**Rattus norvegicus Slc22a5 Organic cation/carnitine transporter 2**

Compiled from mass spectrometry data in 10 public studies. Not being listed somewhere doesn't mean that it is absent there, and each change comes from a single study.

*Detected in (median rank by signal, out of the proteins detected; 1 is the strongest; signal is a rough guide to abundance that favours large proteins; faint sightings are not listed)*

- urine [#300 of 1900 (1 study)]
- kidney tubules [#700 of 5900 (1 study)]
- glomerulus [#2000 of 6200 (1 study)]
- kidney [#1600 of 2900 (5 studies, 1200 to 2600)]
- spinal cord [#3400 of 6700 (2 studies, 2200 to 4700)]

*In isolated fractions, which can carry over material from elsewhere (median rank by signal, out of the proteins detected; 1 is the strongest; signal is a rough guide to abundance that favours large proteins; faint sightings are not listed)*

- cortical neurons, cell surface [#140 of 830 (1 study)]

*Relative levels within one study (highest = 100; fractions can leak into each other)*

- kidney 100, testis 22

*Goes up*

- 3 days of differentiation vs undifferentiated myoblasts [membrane-enriched fraction of rat L6 myoblast cell line differentiated into myotubes]: 1.4-fold (n=3)
- 7-day myotubes vs undifferentiated myoblasts [membrane-enriched fraction of rat L6 myoblast cell line differentiated into myotubes]: 2-fold (n=3)

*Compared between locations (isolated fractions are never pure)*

- kidney vs lung [Rattus norvegicus]: quantified only in kidney (n=8, technical repeats)
- kidney vs liver [Rattus norvegicus]: quantified only in kidney (n=3)
- tubules vs glomeruli, after ex vivo perifusion [Rattus norvegicus]: 7-fold higher (n=3)
- lung vs kidney [Rattus norvegicus]: quantified only in kidney (n=4)
- testis vs kidney [Rattus norvegicus]: 4.4-fold lower (n=4)